Title: JAM3 Uncharacterized protein in Gallus gallus

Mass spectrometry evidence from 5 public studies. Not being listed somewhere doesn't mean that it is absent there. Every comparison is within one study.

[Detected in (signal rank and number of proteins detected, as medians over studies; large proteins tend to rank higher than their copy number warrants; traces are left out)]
- embryonic fibroblasts — rank 1600 of 2300 (1 study)
- chondrogenic micromass culture — rank 2600 of 5900 (1 study)
- midbrain — rank 2800 of 5800 (1 study)
- brain — rank 4100 of 6300 (1 study)

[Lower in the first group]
- day 15 vs day 1 of chondrogenic culture [chondrogenic micromass cultures from chicken embryonic limb bud chondroprogenitor cells]: 1.5-fold (n=3)

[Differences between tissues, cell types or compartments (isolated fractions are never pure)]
- migrasomes (collagen) vs cell body [Gallus gallus embryo cells]: 4.4-fold higher (n=3)